**26S proteasome regulatory subunit RPN12 (RPN12) in Saccharomyces cerevisiae [P32496]**

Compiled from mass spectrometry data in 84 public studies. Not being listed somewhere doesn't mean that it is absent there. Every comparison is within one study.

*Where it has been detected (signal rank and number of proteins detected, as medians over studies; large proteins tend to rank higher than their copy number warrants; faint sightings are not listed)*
  meiotic cells | rank 430 of 2600 (1 study)
  cultured cells | rank 640 of 3000 (77 studies, middle half 540 to 820)
  colonies | rank 1100 of 2500 (1 study)

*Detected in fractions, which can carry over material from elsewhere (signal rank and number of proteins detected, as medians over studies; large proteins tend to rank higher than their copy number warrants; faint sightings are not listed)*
  cultured cells, cytosol | rank 510 of 2600 (1 study)
  cultured cells, nucleus | rank 610 of 3400 (2 studies, 460 to 760)
  cultured cells, soluble fraction | rank 600 of 2700 (2 studies, 510 to 680)
  cultured cells, 1,000 g pellet | rank 1100 of 3900 (1 study)

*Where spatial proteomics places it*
  proteasome | yeast cells

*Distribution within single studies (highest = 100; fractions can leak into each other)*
  fractions of cultured cells: whole 100, crude membranes 39, ER membranes, Rtn1 immunoisolation 16, carbonate-washed membranes 10
  fractions of cultured cells: cytosol 100, 1,000 g pellet 57, 3,000 g pellet 47, 6,000 g pellet 36, down to 78,000 g pellet 24

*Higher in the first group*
  Zeocin vs untreated, in wild-type cells [chromatin fraction of alpha-factor G1-arrested Saccharomyces cerevisiae cells]: 1.5-fold (n=3)
  42 °C for 60 min vs 25 °C, Hsf1-depleted Msn2/4-deleted cells [Saccharomyces cerevisiae cells]: 1.7-fold (n=3)
  10 h vs 0 h in sporulation medium [diploid SK1 budding yeast cells]: 1.6-fold (n=3)

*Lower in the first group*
  rpn4 deletion vs wild type, both untreated [wild-type Saccharomyces cerevisiae cells grown in SCD medium]: 1.6-fold (n=4)

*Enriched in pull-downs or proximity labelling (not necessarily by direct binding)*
  GFP-Sgt1 pull-down vs GFP alone, at 30 °C [anti-GFP pull-downs from Saccharomyces cerevisiae cells expressing GFP or GFP-Sgt1]: 3.8-fold (n=4)
  Mcm4-GFP pull-down vs untagged control, both untreated [GFP-trap pull-downs from Saccharomyces cerevisiae W303 cells]: 13-fold (n=4)
  Mcm4-GFP pull-down vs untagged control, both with MMS [GFP-trap pull-downs from Saccharomyces cerevisiae W303 cells]: 5.8-fold (n=3)